CYP37, Peptidyl-prolyl cis-trans isomerase CYP37, chloroplastic, Arabidopsis thaliana [P82869]

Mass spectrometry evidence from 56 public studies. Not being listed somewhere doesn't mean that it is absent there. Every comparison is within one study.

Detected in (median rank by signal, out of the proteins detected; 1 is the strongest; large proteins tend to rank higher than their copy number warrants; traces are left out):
- leaf — rank 570 of 2500 (15 studies, middle half 460 to 910)
- rosette — rank 740 of 3800 (3 studies, 610 to 1100)
- leaf epidermis — rank 800 of 3700 (1 study)
- shoot — rank 1000 of 4400 (5 studies, 750 to 1300)
- leaf epidermis (Arabidopsis thaliana with Fusarium graminearum) — rank 1000 of 3600 (1 study)
- seedling — rank 1100 of 4100 (18 studies, middle half 890 to 1400)
- whole plant — rank 1200 of 4600 (5 studies, 760 to 2200)
- seedling (Arabidopsis thaliana with Actinacidiphila bryophytorum) — rank 1300 of 2400 (1 study)
- seedling (Arabidopsis thaliana with Actinacidiphila cocklensis) — rank 1300 of 2400 (1 study)
- seed — rank 2500 of 7800 (1 study)
- dry seed — rank 1900 of 2800 (1 study)

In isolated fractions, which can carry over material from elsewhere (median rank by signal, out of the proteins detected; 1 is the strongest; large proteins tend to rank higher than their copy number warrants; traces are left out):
- chloroplasts — rank 140 of 2000 (2 studies, 95 to 190)
- leaf, chloroplasts — rank 120 of 1400 (1 study)
- shoot, thylakoids — rank 210 of 2600 (1 study)
- leaf, ammonium sulfate fraction — rank 200 of 1300 (1 study)
- leaf, thylakoid membranes — rank 230 of 1100 (3 studies, 140 to 400)

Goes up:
- 24 h white light vs 0 h (etiolated) — whole seedlings of Arabidopsis thaliana Col-0 grown 3 days in the dark — 4.8x (n=3)
- 48 h white light vs 0 h (etiolated) — whole seedlings of Arabidopsis thaliana Col-0 grown 3 days in the dark — 6.5x (n=3)
- 72 h white light vs 0 h (etiolated) — whole seedlings of Arabidopsis thaliana Col-0 grown 3 days in the dark — 9.6x (n=3)
- 96 h white light vs 0 h (etiolated) — whole seedlings of Arabidopsis thaliana Col-0 grown 3 days in the dark — 9.7x (n=3)

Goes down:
- ciaf1-1 mutant vs wild type Col-0 — leaves of mature rosette of Arabidopsis thaliana — 1.3x (n=2)
- iron deficiency vs control — rosette leaves of hydroponically grown Arabidopsis thaliana Col-0 plants — 1.5x (n=4)
- gun1-101 clpc1 double mutant (20 days) vs wild type (11 days) — seedlings of Arabidopsis thaliana Col-0 — 2.1x (n=3)
- lincomycin vs untreated, in Col-0 — 6-day-old Arabidopsis thaliana Col-0 seedlings — 12x (n=3)
- lincomycin vs untreated, in gun1-102 mutant — 6-day-old Arabidopsis thaliana gun1-102 mutant seedlings — 8.8x (n=3)
- var1-1 mutant vs wild type, under cold stress at 12 °C — whole Arabidopsis thaliana plants — 3.9x (n=3)
- proUBQ10::sfGFP-MfnG (OMY-producing) vs wild type — shoots of 14-day-old Arabidopsis thaliana seedlings grown on MS Gelzan plates — 2.2x (n=3)
- carbon starvation vs control with carbon, in atg5 knockout — Arabidopsis thaliana plants — 2.3x (n=4)
- nitrogen starvation vs control with nitrogen, in atg5 knockout — Arabidopsis thaliana plants — 1.6x (n=4)
- carbon starvation vs control with carbon, in atg8 nine-gene mutant — Arabidopsis thaliana plants — 2.4x (n=4)